# Chlorocebus sabaeus YARS2 Tyrosine--tRNA ligase

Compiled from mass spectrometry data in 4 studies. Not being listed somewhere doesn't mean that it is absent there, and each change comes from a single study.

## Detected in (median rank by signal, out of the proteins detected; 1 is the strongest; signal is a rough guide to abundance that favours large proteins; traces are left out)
- COS-7 cells | rank 1300 of 7900 (1 study)
- Vero E6 cells | rank 2900 of 5100 (2 studies, 2600 to 3300)
- Vero E6 cells (Chlorocebus sabaeus with Severe acute respiratory syndrome coronavirus 2) | rank 2800 of 4400 (3 studies, 2600 to 3000)